Proteome of laser-microdissected B cells near blood vessels in human tonsil carcinoma (rows 1–360 of 2886)

B cells were identified by multiplexed immunofluorescence on a formalin-fixed, paraffin-embedded section of a human tonsil squamous cell carcinoma. Those lying close to blood vessels were cut out one by one by automated laser microdissection and pooled for ultra-sensitive mass spectrometry. Peptides were dimethyl-labelled and measured alongside a bulk-tissue reference channel.

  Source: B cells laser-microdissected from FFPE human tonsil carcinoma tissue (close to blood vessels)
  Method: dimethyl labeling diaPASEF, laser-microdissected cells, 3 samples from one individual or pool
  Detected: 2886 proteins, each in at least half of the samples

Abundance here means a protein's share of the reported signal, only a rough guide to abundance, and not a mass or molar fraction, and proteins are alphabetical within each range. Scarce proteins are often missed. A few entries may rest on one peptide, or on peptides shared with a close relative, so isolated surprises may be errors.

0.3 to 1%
  ACTB/ACTG1 Actin, cytoplasmic 1 [P60709]
  CORO1A Coronin-1A [P31146]
  HNRNPD Heterogeneous nuclear ribonucleoprotein D0 [Q14103]
  IGHA1 Immunoglobulin heavy constant alpha 1 [P01876]
  IGKV3D-11/IGKV3-11 Immunoglobulin kappa variable 3D-11 [A0A0A0MRZ8]
  IGLC2/IGLC3 Immunoglobulin lambda constant 2 [P0DOY2]
  IGLV3-9/IGLV3-21 Immunoglobulin lambda variable 3-9 [A0A075B6K5]
  MYL12B/MYL12A Myosin regulatory light chain 12B [O14950]
  NPM1 Nucleophosmin [P06748]
  SRSF3 Serine/arginine-rich splicing factor 3 [P84103]
  TMSB4X Thymosin beta-4 [P62328]
  TUBB4B Tubulin beta-4B chain [P68371]

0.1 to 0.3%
  A1BG Alpha-1B-glycoprotein [P04217]
  ACTG2 Actin, gamma-enteric smooth muscle [P63267]
  ACTR2 Actin-related protein 2 [P61160]
  ALB Albumin [P02768]
  ALOX5AP Arachidonate 5-lipoxygenase-activating protein [P20292]
  ANP32B Acidic leucine-rich nuclear phosphoprotein 32 family member B [Q92688]
  APRT Adenine phosphoribosyltransferase [P07741]
  ARHGDIA Rho GDP-dissociation inhibitor 1 [P52565]
  ARPC4 Actin-related protein 2/3 complex subunit 4 [P59998]
  ATP5F1A ATP synthase F(1) complex subunit alpha, mitochondrial [P25705]
  BANK1 B-cell scaffold protein with ankyrin repeats [Q8NDB2]
  CALM1/CALM2/CALM3 Calmodulin-1 [P0DP23]
  CAPN2 Calpain-2 catalytic subunit [P17655]
  CAPZB F-actin-capping protein subunit beta [P47756]
  CD74 HLA class II histocompatibility antigen gamma chain [P04233]
  CFL1 Cofilin-1 [P23528]
  CHMP4A Charged multivesicular body protein 4a [Q9BY43]
  CIRBP Cold-inducible RNA-binding protein [Q14011]
  CLTA Clathrin light chain A [P09496]
  CTBP1 C-terminal-binding protein 1 [Q13363]
  DDRGK1 DDRGK domain-containing protein 1 [Q96HY6]
  F2 Prothrombin [P00734]
  FGB Fibrinogen beta chain [P02675]
  GAPDH Glyceraldehyde-3-phosphate dehydrogenase [P04406]
  GRB2 Growth factor receptor-bound protein 2 [P62993]
  GSTP1 Glutathione S-transferase P [P09211]
  H1-3 Histone H1.3 [P16402]
  H2AX Histone H2AX [P16104]
  H3C1/H3C15 Histone H3.1 [P68431]
  H4C1 Histone H4 [P62805]
  HBA1 Hemoglobin subunit alpha [P69905]
  HBB Hemoglobin subunit beta [P68871]
  HLA-A HLA class I histocompatibility antigen, A alpha chain [P04439]
  HLA-C HLA class I histocompatibility antigen, C alpha chain [P10321]
  HLA-DRB1 HLA class II histocompatibility antigen, DRB1 beta chain [P01911]
  HNRNPA2B1 Heterogeneous nuclear ribonucleoproteins A2/B1 [P22626]
  HNRNPDL Heterogeneous nuclear ribonucleoprotein D-like [O14979]
  HNRNPK Heterogeneous nuclear ribonucleoprotein K [P61978]
  HNRNPM Heterogeneous nuclear ribonucleoprotein M [P52272]
  HSBP1 Heat shock factor-binding protein 1 [O75506]
  HSD17B10 3-hydroxyacyl-CoA dehydrogenase type-2 [Q99714]
  HSP90AB1 Heat shock protein HSP 90-beta [P08238]
  HSP90B1 Endoplasmin [P14625]
  HSPA8 Heat shock cognate 71 kDa protein [P11142]
  HVCN1 Voltage-gated hydrogen channel 1 [Q96D96]
  IGHG1 Immunoglobulin heavy constant gamma 1 [P01857]
  IGHM Immunoglobulin heavy constant mu [P01871]
  IGHV3-15 Immunoglobulin heavy variable 3-15 [A0A0B4J1V0]
  IGHV3-74 Immunoglobulin heavy variable 3-74 [A0A0B4J1X5]
  IGHV6-1 Immunoglobulin heavy variable 6-1 [A0A0B4J1U7]
  IGKC Immunoglobulin kappa constant [P01834]
  IGKV1D-33/IGKV1-33 Immunoglobulin kappa variable 1D-33 [P01593]
  IGKV3D-20 Immunoglobulin kappa variable 3D-20 [A0A0C4DH25]
  KBTBD3 Kelch repeat and BTB domain-containing protein 3 [Q8NAB2]
  KRT10 Keratin, type I cytoskeletal 10 [P13645]
  LASP1 LIM and SH3 domain protein 1 [Q14847]
  LCP1 Plastin-2 [P13796]
  LGALS1 Galectin-1 [P09382]
  LYZ Lysozyme C [P61626]
  MEF2A/MEF2C Myocyte-specific enhancer factor 2A [Q02078]
  MSN Moesin [P26038]
  MTCH2 Mitochondrial carrier homolog 2 [Q9Y6C9]
  MYL6 Myosin light polypeptide 6 [P60660]
  NCL Nucleolin [P19338]
  NDUFS7 NADH dehydrogenase [ubiquinone] iron-sulfur protein 7, mitochondrial [O75251]
  PARP1 Poly [ADP-ribose] polymerase 1 [P09874]
  PCBP2 Poly(rC)-binding protein 2 [Q15366]
  PFN1 Profilin-1 [P07737]
  PGK1 Phosphoglycerate kinase 1 [P00558]
  PGK2 Phosphoglycerate kinase 2 [P07205]
  PKM Pyruvate kinase PKM [P14618]
  PPIA Peptidyl-prolyl cis-trans isomerase A [P62937]
  PRDX1 Peroxiredoxin-1 [Q06830]
  PRDX2 Peroxiredoxin-2 [P32119]
  PRDX3 Thioredoxin-dependent peroxide reductase, mitochondrial [P30048]
  PSMA1 Proteasome subunit alpha type-1 [P25786]
  PSME1 Proteasome activator complex subunit 1 [Q06323]
  RNH1 Ribonuclease inhibitor [P13489]
  RPL23A Large ribosomal subunit protein uL23 [P62750]
  RPL29 Large ribosomal subunit protein eL29 [P47914]
  RPLP2 Large ribosomal subunit protein P2 [P05387]
  RPS10 Small ribosomal subunit protein eS10 [P46783]
  RPS12 Small ribosomal subunit protein eS12 [P25398]
  RPS21 Small ribosomal subunit protein eS21 [P63220]
  RPS26 Small ribosomal subunit protein eS26 [P62854]
  RPS27A Ubiquitin-ribosomal protein eS31 fusion protein [P62979]
  RPS29 Small ribosomal subunit protein uS14 [P62273]
  RPS6 Small ribosomal subunit protein eS6 [P62753]
  S100A4 Protein S100-A4 [P26447]
  S100A8 Protein S100-A8 [P05109]
  S100A9 Protein S100-A9 [P06702]
  SDR16C5 Epidermal retinol dehydrogenase 2 [Q8N3Y7]
  SEC22B Vesicle-trafficking protein SEC22b [O75396]
  SEPTIN1 Septin-1 [Q8WYJ6]
  SNRPE Small nuclear ribonucleoprotein E [P62304]
  SNRPGP15/SNRPG Putative small nuclear ribonucleoprotein G-like protein 15 [A8MWD9]
  SOD2 Superoxide dismutase [Mn], mitochondrial [P04179]
  SUMO1P1/SUMO1 Small ubiquitin-related modifier 5 [G2XKQ0]
  SYPL1 Synaptophysin-like protein 1 [Q16563]
  TAGLN2 Transgelin-2 [P37802]
  TMED9 Transmembrane emp24 domain-containing protein 9 [Q9BVK6]
  TNC Tenascin [P24821]
  TUBA1A Tubulin alpha-1A chain [Q71U36]
  TUBB Tubulin beta chain [P07437]
  U2AF2 Splicing factor U2AF 65 kDa subunit [P26368]
  UBE2V2 Ubiquitin-conjugating enzyme E2 variant 2 [Q15819]
  UTS2 Urotensin-2 [O95399]
  VIM Vimentin [P08670]
  YBX1 Y-box-binding protein 1 [P67809]
  YWHAB 14-3-3 protein beta/alpha [P31946]
  YWHAZ 14-3-3 protein zeta/delta [P63104]

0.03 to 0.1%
  ABHD14B Putative protein-lysine deacylase ABHD14B [Q96IU4]
  ACADM Medium-chain specific acyl-CoA dehydrogenase, mitochondrial [P11310]
  ACAP1 Arf-GAP with coiled-coil, ANK repeat and PH domain-containing protein 1 [Q15027]
  ACTN4 Alpha-actinin-4 [O43707]
  ACTR3 Actin-related protein 3 [P61158]
  AKR1A1 Aldo-keto reductase family 1 member A1 [P14550]
  ALDOA Fructose-bisphosphate aldolase A [P04075]
  ANXA2 Annexin A2 [P07355]
  ANXA6 Annexin A6 [P08133]
  APEH Acylamino-acid-releasing enzyme [P13798]
  APEX1 DNA repair nuclease/redox regulator APEX1 [P27695]
  ARHGDIB Rho GDP-dissociation inhibitor 2 [P52566]
  ARPC3 Actin-related protein 2/3 complex subunit 3 [O15145]
  ATP5F1B ATP synthase F(1) complex subunit beta, mitochondrial [P06576]
  ATP5F1C ATP synthase F(1) complex subunit gamma, mitochondrial [P36542]
  ATP5MF ATP synthase F(0) complex subunit f, mitochondrial [P56134]
  AZU1 Azurocidin [P20160]
  BACE2 Beta-secretase 2 [Q9Y5Z0]
  BGN Biglycan [P21810]
  BLK Tyrosine-protein kinase Blk [P51451]
  C18orf21 UPF0711 protein C18orf21 [Q32NC0]
  C1QBP Complement component 1 Q subcomponent-binding protein, mitochondrial [Q07021]
  C5 Complement C5 [P01031]
  CAPG Macrophage-capping protein [P40121]
  CAPZA1 F-actin-capping protein subunit alpha-1 [P52907]
  CCDC50 Coiled-coil domain-containing protein 50 [Q8IVM0]
  CCT5 T-complex protein 1 subunit epsilon [P48643]
  CCT8 T-complex protein 1 subunit theta [P50990]
  CD63 CD63 antigen [P08962]
  CNDP2 Cytosolic non-specific dipeptidase [Q96KP4]
  CNOT3 CCR4-NOT transcription complex subunit 3 [O75175]
  COL1A1 Collagen alpha-1(I) chain [P02452]
  COL1A2 Collagen alpha-2(I) chain [P08123]
  COL2A1 Collagen alpha-1(II) chain [P02458]
  COL4A2 Collagen alpha-2(IV) chain [P08572]
  COL6A1 Collagen alpha-1(VI) chain [P12109]
  COL6A3 Collagen alpha-3(VI) chain [P12111]
  COPG1 Coatomer subunit gamma-1 [Q9Y678]
  COTL1 Coactosin-like protein [Q14019]
  CS Citrate synthase, mitochondrial [O75390]
  CSK Tyrosine-protein kinase CSK [P41240]
  CSTB Cystatin-B [P04080]
  CSTF2 Cleavage stimulation factor subunit 2 [P33240]
  CTNNBL1 Beta-catenin-like protein 1 [Q8WYA6]
  CYB5B Cytochrome b5 type B [O43169]
  CYB5R3 NADH-cytochrome b5 reductase 3 [P00387]
  CYBA Cytochrome b-245 light chain [P13498]
  CYRIB CYFIP-related Rac1 interactor B [Q9NUQ9]
  DCAF1 DDB1- and CUL4-associated factor 1 [Q9Y4B6]
  DCD Dermcidin [P81605]
  DDI2 Protein DDI1 homolog 2 [Q5TDH0]
  DDOST Dolichyl-diphosphooligosaccharide--protein glycosyltransferase 48 kDa subunit [P39656]
  DDX17 Probable ATP-dependent RNA helicase DDX17 [Q92841]
  DLST Dihydrolipoyllysine-residue succinyltransferase component of 2-oxoglutarate dehydrogenase complex, mitochondrial [P36957]
  DNM1 Dynamin-1 [Q05193]
  DNPEP Aspartyl aminopeptidase [Q9ULA0]
  DPYSL2 Dihydropyrimidinase-related protein 2 [Q16555]
  DTD1 D-aminoacyl-tRNA deacylase 1 [Q8TEA8]
  ECH1 Delta(3,5)-Delta(2,4)-dienoyl-CoA isomerase, mitochondrial [Q13011]
  EEF1G Elongation factor 1-gamma [P26641]
  EEF2 Elongation factor 2 [P13639]
  EIF3B Eukaryotic translation initiation factor 3 subunit B [P55884]
  EIF3F Eukaryotic translation initiation factor 3 subunit F [O00303]
  EIF3G Eukaryotic translation initiation factor 3 subunit G [O75821]
  EIF4H Eukaryotic translation initiation factor 4H [Q15056]
  ELAVL1 ELAV-like protein 1 [Q15717]
  EML2 Echinoderm microtubule-associated protein-like 2 [O95834]
  ENO1 Alpha-enolase [P06733]
  ERP29 Endoplasmic reticulum resident protein 29 [P30040]
  ETHE1 Persulfide dioxygenase ETHE1, mitochondrial [O95571]
  EZR Ezrin [P15311]
  FABP5 Fatty acid-binding protein 5 [Q01469]
  FBN1 Fibrillin-1 [P35555]
  FERMT3 Fermitin family homolog 3 [Q86UX7]
  FLNA Filamin-A [P21333]
  FLNC Filamin-C [Q14315]
  FN1 Fibronectin [P02751]
  FUBP1 Far upstream element-binding protein 1 [Q96AE4]
  FUS RNA-binding protein FUS [P35637]
  G3BP1 Ras GTPase-activating protein-binding protein 1 [Q13283]
  GANAB Neutral alpha-glucosidase AB [Q14697]
  GDI1 Rab GDP dissociation inhibitor alpha [P31150]
  GDI2 Rab GDP dissociation inhibitor beta [P50395]
  GLIPR2 Golgi-associated plant pathogenesis-related protein 1 [Q9H4G4]
  GLO1 Lactoylglutathione lyase [Q04760]
  GNAI2 Guanine nucleotide-binding protein G(i) subunit alpha-2 [P04899]
  GOT2 Aspartate aminotransferase, mitochondrial [P00505]
  GRIPAP1 GRIP1-associated protein 1 [Q4V328]
  GSN Gelsolin [P06396]
  GSTK1 Glutathione S-transferase kappa 1 [Q9Y2Q3]
  H2AC21 Histone H2A type 2-B [Q8IUE6]
  H2BC12 Histone H2B type 1-K [O60814]
  HBD Hemoglobin subunit delta [P02042]
  HINT2 Adenosine 5'-monophosphoramidase HINT2 [Q9BX68]
  HLA-DQB1 HLA class II histocompatibility antigen, DQ beta 1 chain [P01920]
  HNRNPA1 Heterogeneous nuclear ribonucleoprotein A1 [P09651]
  HNRNPF Heterogeneous nuclear ribonucleoprotein F [P52597]
  HNRNPR Heterogeneous nuclear ribonucleoprotein R [O43390]
  HNRNPU Heterogeneous nuclear ribonucleoprotein U [Q00839]
  HNRNPUL1 Heterogeneous nuclear ribonucleoprotein U-like protein 1 [Q9BUJ2]
  HP1BP3 Heterochromatin protein 1-binding protein 3 [Q5SSJ5]
  HPX Hemopexin [P02790]
  HSP90AA1 Heat shock protein HSP 90-alpha [P07900]
  HSPA5 Endoplasmic reticulum chaperone BiP [P11021]
  HSPBP1 Hsp70-binding protein 1 [Q9NZL4]
  HSPD1 60 kDa heat shock protein, mitochondrial [P10809]
  IGHV3-49 Immunoglobulin heavy variable 3-49 [A0A0A0MS15]
  IGHV5-51 Immunoglobulin heavy variable 5-51 [A0A0C4DH38]
  IGKV2D-29/IGKV2D-26/IGKV2-29 Immunoglobulin kappa variable 2D-29 [A0A075B6S2]
  IGLL1 Immunoglobulin lambda-like polypeptide 1 [P15814]
  IGLV1-47 Immunoglobulin lambda variable 1-47 [P01700]
  IGLV2-11/IGLV2-8 Immunoglobulin lambda variable 2-11 [P01706]
  IGLV7-46/IGLV7-43 Immunoglobulin lambda variable 7-46 [A0A075B6I9]
  IL16 Pro-interleukin-16 [Q14005]
  ISG20 Interferon-stimulated gene 20 kDa protein [Q96AZ6]
  IVD Isovaleryl-CoA dehydrogenase, mitochondrial [P26440]
  JCHAIN Immunoglobulin J chain [P01591]
  KCTD16/KCTD8 BTB/POZ domain-containing protein KCTD16 [Q68DU8]
  KPNB1 Importin subunit beta-1 [Q14974]
  KRT1 Keratin, type II cytoskeletal 1 [P04264]
  KRT13 Keratin, type I cytoskeletal 13 [P13646]
  KRT19 Keratin, type I cytoskeletal 19 [P08727]
  KRT2 Keratin, type II cytoskeletal 2 epidermal [P35908]
  LAP3 Cytosol aminopeptidase [P28838]
  LDHB L-lactate dehydrogenase B chain [P07195]
  LMNB1 Lamin-B1 [P20700]
  LTA4H Leukotriene A-4 hydrolase [P09960]
  LTF Lactotransferrin [P02788]
  LYN Tyrosine-protein kinase Lyn [P07948]
  MACROH2A2 Core histone macro-H2A.2 [Q9P0M6]
  MATR3 Matrin-3 [P43243]
  MDH1 Malate dehydrogenase, cytoplasmic [P40925]
  MDH2 Malate dehydrogenase, mitochondrial [P40926]
  METAP2 Methionine aminopeptidase 2 [P50579]
  MGAT1 Alpha-1,3-mannosyl-glycoprotein 2-beta-N-acetylglucosaminyltransferase [P26572]
  MRPL23 Large ribosomal subunit protein uL23m [Q16540]
  MT-CO2 Cytochrome c oxidase subunit 2 [P00403]
  MTPN Myotrophin [P58546]
  MX1 Interferon-induced GTP-binding protein Mx1 [P20591]
  MYH9 Myosin-9 [P35579]
  NAGK N-acetyl-D-glucosamine kinase [Q9UJ70]
  NARS1 Asparagine--tRNA ligase, cytoplasmic [O43776]
  NCF1B/NCF1C/NCF1 Putative neutrophil cytosol factor 1B [A6NI72]
  NME2P1/NME2 Putative nucleoside diphosphate kinase [O60361]
  NSFL1C NSFL1 cofactor p47 [Q9UNZ2]
  NT5C 5'(3')-deoxyribonucleotidase, cytosolic type [Q8TCD5]
  P4HB Protein disulfide-isomerase [P07237]
  PABPN1 Polyadenylate-binding protein 2 [Q86U42]
  PCBP1 Poly(rC)-binding protein 1 [Q15365]
  PDCD4 Programmed cell death protein 4 [Q53EL6]
  PDGFRB Platelet-derived growth factor receptor beta [P09619]
  PDHA1 Pyruvate dehydrogenase E1 component subunit alpha, somatic form, mitochondrial [P08559]
  PDIA6 Protein disulfide-isomerase A6 [Q15084]
  PDLIM1 PDZ and LIM domain protein 1 [O00151]
  PEBP1 Phosphatidylethanolamine-binding protein 1 [P30086]
  PEF1 Peflin [Q9UBV8]
  PGRMC1 Membrane-associated progesterone receptor component 1 [O00264]
  PGRMC2 Membrane-associated progesterone receptor component 2 [O15173]
  PHB1 Prohibitin 1 [P35232]
  PHB2 Prohibitin-2 [Q99623]
  PLCG2 1-phosphatidylinositol 4,5-bisphosphate phosphodiesterase gamma-2 [P16885]
  PML Protein PML [P29590]
  POGLUT1 Protein O-glucosyltransferase 1 [Q8NBL1]
  PPA1 Inorganic pyrophosphatase [Q15181]
  PPT1 Palmitoyl-protein thioesterase 1 [P50897]
  PRDX4 Peroxiredoxin-4 [Q13162]
  PRKAR1A cAMP-dependent protein kinase type I-alpha regulatory subunit [P10644]
  PRPS2 Ribose-phosphate pyrophosphokinase 2 [P11908]
  PSMA3 Proteasome subunit alpha type-3 [P25788]
  PSMA4 Proteasome subunit alpha type-4 [P25789]
  PSMA5 Proteasome subunit alpha type-5 [P28066]
  PSMB1 Proteasome subunit beta type-1 [P20618]
  PSMB2 Proteasome subunit beta type-2 [P49721]
  PSMB9 Proteasome subunit beta type-9 [P28065]
  PSMD10 26S proteasome non-ATPase regulatory subunit 10 [O75832]
  PSMD14 26S proteasome non-ATPase regulatory subunit 14 [O00487]
  PTBP1 Polypyrimidine tract-binding protein 1 [P26599]
  PTGES3 Prostaglandin E synthase 3 [Q15185]
  PTPN1 Tyrosine-protein phosphatase non-receptor type 1 [P18031]
  PTPN6 Tyrosine-protein phosphatase non-receptor type 6 [P29350]
  PXDN Peroxidasin homolog [Q92626]
  RANBP1 Ran-specific GTPase-activating protein [P43487]
  RBM14 RNA-binding protein 14 [Q96PK6]
  RBM8A RNA-binding protein 8A [Q9Y5S9]
  RBMX RNA-binding motif protein, X chromosome [P38159]
  REEP5 Receptor expression-enhancing protein 5 [Q00765]
  RER1 Protein RER1 [O15258]
  RPL11 Large ribosomal subunit protein uL5 [P62913]
  RPL13 Large ribosomal subunit protein eL13 [P26373]
  RPL22 Large ribosomal subunit protein eL22 [P35268]
  RPL24 Large ribosomal subunit protein eL24 [P83731]
  RPL27A Large ribosomal subunit protein uL15 [P46776]
  RPL31 Large ribosomal subunit protein eL31 [P62899]
  RPL9 Large ribosomal subunit protein uL6 [P32969]
  RPLP0 Large ribosomal subunit protein uL10 [P05388]
  RPS18 Small ribosomal subunit protein uS13 [P62269]
  RPS19 Small ribosomal subunit protein eS19 [P39019]
  RPS28 Small ribosomal subunit protein eS28 [P62857]
  RPS4X Small ribosomal subunit protein eS4, X isoform [P62701]
  RPS8 Small ribosomal subunit protein eS8 [P62241]
  RPSA Small ribosomal subunit protein uS2 [P08865]
  SDHA Succinate dehydrogenase [ubiquinone] flavoprotein subunit, mitochondrial [P31040]
  SERPINA1 Alpha-1-antitrypsin [P01009]
  SERPINB6 Serpin B6 [P35237]
  SET Protein SET [Q01105]
  SNRPA U1 small nuclear ribonucleoprotein A [P09012]
  SNRPF Small nuclear ribonucleoprotein F [P62306]
  SRSF2 Serine/arginine-rich splicing factor 2 [Q01130]
  SSBP1 Single-stranded DNA-binding protein, mitochondrial [Q04837]
  ST13 Hsc70-interacting protein [P50502]
  STAT1 Signal transducer and activator of transcription 1-alpha/beta [P42224]
  STX7 Syntaxin-7 [O15400]
  SUB1 Activated RNA polymerase II transcriptional coactivator p15 [P53999]
  SUCLG2 Succinate--CoA ligase [GDP-forming] subunit beta, mitochondrial [Q96I99]
  SYNCRIP Heterogeneous nuclear ribonucleoprotein Q [O60506]
  TACSTD2 Tumor-associated calcium signal transducer 2 [P09758]
  TAGLN Transgelin [Q01995]
  TALDO1 Transaldolase [P37837]
  TBCA Tubulin-specific chaperone A [O75347]
  TGFBI Transforming growth factor-beta-induced protein ig-h3 [Q15582]
  TGM2 Protein-glutamine gamma-glutamyltransferase 2 [P21980]
  TKT Transketolase [P29401]
  TMED10 Transmembrane emp24 domain-containing protein 10 [P49755]
  TOLLIP Toll-interacting protein [Q9H0E2]
  TPM4 Tropomyosin alpha-4 chain [P67936]
  TRA2B Transformer-2 protein homolog beta [P62995]
  TRAFD1 TRAF-type zinc finger domain-containing protein 1 [O14545]
  TTR Transthyretin [P02766]
  TUFM Elongation factor Tu, mitochondrial [P49411]
  TXNDC5 Thioredoxin domain-containing protein 5 [Q8NBS9]
  UBA3 NEDD8-activating enzyme E1 catalytic subunit [Q8TBC4]
  UBE2N Ubiquitin-conjugating enzyme E2 N [P61088]
  UQCRB Cytochrome b-c1 complex subunit 7 [P14927]
  VPS26A Vacuolar protein sorting-associated protein 26A [O75436]
  WDR1 WD repeat-containing protein 1 [O75083]
  XRCC5 X-ray repair cross-complementing protein 5 [P13010]
  YWHAE 14-3-3 protein epsilon [P62258]

Antigen-presentation proteins (HLA-DRB1, CD74, HLA class I) sit high, together with the lymphocyte cytoskeletal proteins coronin-1A and plastin-2 and the B-cell proton channel HVCN1. Immunoglobulin chains are prominent, as expected for B-lineage cells in a plasma-cell-rich tissue. Hemoglobin, alpha-1B-glycoprotein and myeloid proteins such as S100A8 and lysozyme probably come from blood and neighbouring cells captured during microdissection near vessels. The three replicates are technical repeats from one patient's tissue.